== Glutamate receptor ionotropic, NMDA 1 (GRIN1), Homo sapiens ==

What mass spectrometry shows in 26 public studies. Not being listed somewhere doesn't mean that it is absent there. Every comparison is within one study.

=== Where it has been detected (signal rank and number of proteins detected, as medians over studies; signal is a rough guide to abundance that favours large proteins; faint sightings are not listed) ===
* CA1 region of hippocampus; rank 500 of 5300 (1 study)
* prefrontal cortex; rank 790 of 8500 (1 study)
* perirhinal cortex; rank 620 of 4900 (1 study)
* entorhinal cortex; rank 690 of 4800 (1 study)
* white matter; rank 1200 of 6900 (1 study)
* cerebral cortex; rank 1100 of 5500 (5 studies, 830 to 2000)
* temporal cortex; rank 1200 of 4800 (2 studies, 890 to 1500)
* dentate gyrus; rank 1400 of 4900 (1 study)
* Purkinje cells; rank 1300 of 3400 (1 study)
* hippocampus; rank 1500 of 4200 (3 studies, 620 to 1800)
* cerebellum; rank 1600 of 3700 (2 studies, 1500 to 1700)
* brain; rank 2100 of 4700 (3 studies, 1800 to 2900)
* frontal cortex; rank 2000 of 3500 (2 studies, 1500 to 2600)
* temporal lobe; rank 2200 of 3800 (1 study)
* occipital cortex; rank 2400 of 3800 (1 study)
* substantia nigra; rank 2800 of 5000 (2 studies, 2600 to 3000)
* iPSC-derived dopaminergic neurons; rank 5900 of 8800 (1 study)

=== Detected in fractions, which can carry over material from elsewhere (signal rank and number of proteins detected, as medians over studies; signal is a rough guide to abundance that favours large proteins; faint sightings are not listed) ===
* angular gyrus, sarkosyl-insoluble fraction; rank 190 of 7500 (1 study)
* cerebral cortex, synaptoneurosomes; rank 490 of 5400 (1 study)
* brain, sarkosyl-insoluble fraction; rank 490 of 2500 (1 study)

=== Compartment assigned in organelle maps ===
* cytosol (UniProt gives cell membrane and postsynaptic cell membrane); NCI-H2009 cells

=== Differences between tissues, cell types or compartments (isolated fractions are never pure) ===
* extracellular vesicles isolated by density gradient from postmortem brain tissue of individuals with Alzheimer's disease | density fraction 7 (mitochondria-enriched EVs) vs fraction 4 (endo-lysosomal-enriched EVs) | 1.7× higher (n=8)
* cortical brain tissue of healthy adult humans | isolated cerebral vessels vs bulk cortical tissue | 2.1× lower (n=4)
* laser-microdissected formalin-fixed post-mortem human brain tissue | white matter vs cortex in control brain | 15× lower (n=3)